# Oryza sativa Os10g0109300 – Peroxidase [A0A5S6RDU1]

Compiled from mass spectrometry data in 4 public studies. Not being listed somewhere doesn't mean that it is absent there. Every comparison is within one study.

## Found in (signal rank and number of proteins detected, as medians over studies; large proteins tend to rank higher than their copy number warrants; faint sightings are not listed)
  leaf [rank 560 of 7800 (3 studies, 510 to 5700)]
  seedling [rank 840 of 4200 (1 study)]

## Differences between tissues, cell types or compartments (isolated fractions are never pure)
  Oryza sativa | seed vs leaf | 31-fold lower (n=3)